**LOC123088177 (Succinate dehydrogenase subunit 5 mitochondrial) in Triticum aestivum**

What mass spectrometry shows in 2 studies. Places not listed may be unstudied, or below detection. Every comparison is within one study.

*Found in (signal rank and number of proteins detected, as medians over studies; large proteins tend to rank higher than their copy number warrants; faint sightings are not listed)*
leaf — no. 490 of 4100 (1 study)
root — no. 660 of 6100 (1 study)

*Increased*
drought (20% PEG-6000, 8 days) vs control — leaves of hydroponically grown wheat seedlings (cultivar Leningradskaya 6) — 1.4x (n=3)